## rpmA, Large ribosomal subunit protein bL27 in Helicobacter pylori

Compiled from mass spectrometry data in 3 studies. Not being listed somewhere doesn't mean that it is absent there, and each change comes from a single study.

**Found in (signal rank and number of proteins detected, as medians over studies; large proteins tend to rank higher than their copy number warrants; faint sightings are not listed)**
- cultured cells  #360 of 1100 (3 studies, 120 to 390)

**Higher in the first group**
- shaving supernatant of live Helicobacter pylori strain J99 cells; trypsin shaving vs no trypsin, 10 min, unfixed cells: 6.8× (n=4)
- shaving supernatant of live Helicobacter pylori strain J99 cells; trypsin shaving vs no trypsin, 20 min, unfixed cells: 6× (n=4)
- shaving supernatant of live Helicobacter pylori strain J99 cells; trypsin shaving vs no trypsin, 30 min, unfixed cells: 5× (n=4)
- shaving supernatant of live Helicobacter pylori strain J99 cells; trypsin shaving vs no trypsin, 10 min, PFA-fixed cells: 2× (n=4); this study has 2 more such comparisons